**UBXN4 (UBX domain protein 4) in Canis lupus [A0A5F4DHN5]**

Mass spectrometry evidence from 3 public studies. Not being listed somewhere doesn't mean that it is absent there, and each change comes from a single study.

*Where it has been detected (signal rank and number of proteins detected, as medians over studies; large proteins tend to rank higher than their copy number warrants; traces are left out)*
* endothelial colony-forming cells	rank 3300 of 7200 (1 study)

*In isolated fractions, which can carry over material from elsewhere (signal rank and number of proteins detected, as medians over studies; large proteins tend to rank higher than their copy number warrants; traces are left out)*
* duodenum, mucus	rank 850 of 3300 (1 study)

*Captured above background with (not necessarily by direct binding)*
* Pals1-APEX2-EGFP with H2O2 (0 min) vs no-peroxide control, in streptavidin pull-downs of APEX2 proximity-labelled proteins from MDCK-II cells: quantified only in Pals1 0 min (n=3)